**Sus scrofa PAH (Phe-4-monooxygenase)**

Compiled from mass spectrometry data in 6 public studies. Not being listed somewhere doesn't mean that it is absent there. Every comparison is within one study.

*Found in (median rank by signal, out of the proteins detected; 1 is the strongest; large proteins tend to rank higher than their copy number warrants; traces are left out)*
• liver; no. 250 of 3700 (2 studies, 160 to 340)
• kidney; no. 1100 of 3300 (1 study)
• pancreas; no. 4800 of 6900 (1 study)

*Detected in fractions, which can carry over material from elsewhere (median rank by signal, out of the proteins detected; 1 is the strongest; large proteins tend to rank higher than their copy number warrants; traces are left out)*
• liver, cytosol; no. 92 of 1300 (1 study)
• liver, microsomes; no. 260 of 1800 (1 study)
• liver, microsomes; no. 310 of 1600 (1 study)